LOC100281366, Violaxanthin de-epoxidase, Zea mays

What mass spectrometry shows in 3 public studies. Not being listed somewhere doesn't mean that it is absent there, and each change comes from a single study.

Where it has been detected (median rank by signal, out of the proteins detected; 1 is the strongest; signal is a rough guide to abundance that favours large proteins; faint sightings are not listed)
• leaf	rank 880 of 1500 (2 studies, 620 to 1100)

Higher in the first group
• low nitrogen (10% N) vs high nitrogen (100% N) — leaves of popcorn inbred line P2 (high nitrogen use efficiency) at V6 stage — 1.9× (n=3)
• low nitrogen (10% N) vs high nitrogen (100% N) — leaves of popcorn inbred line L80 (low nitrogen use efficiency) at V6 stage — 1.7× (n=3)

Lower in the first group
• drought (10 days) vs well-watered, in inbred B73 — RuBisCO-depleted leaf extracts of maize inbred B73 — 2.1× (n=3)